## Bos taurus Nicotinate phosphoribosyltransferase (NAPRT)

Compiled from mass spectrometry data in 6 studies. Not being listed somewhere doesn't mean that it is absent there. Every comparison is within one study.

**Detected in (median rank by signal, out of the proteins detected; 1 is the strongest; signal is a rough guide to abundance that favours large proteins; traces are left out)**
- kidney	no. 390 of 5200 (1 study)
- submandibular gland	no. 340 of 3100 (1 study)
- milk somatic cells	no. 620 of 1500 (1 study)
- anterior pituitary	no. 1100 of 3800 (1 study)
- rumen epithelium	no. 1700 of 3000 (1 study)

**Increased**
- heat inactivation after EV depletion vs heat inactivation before EV depletion — small extracellular vesicles isolated by ultracentrifugation from foetal bovine serum — 3× (n=3)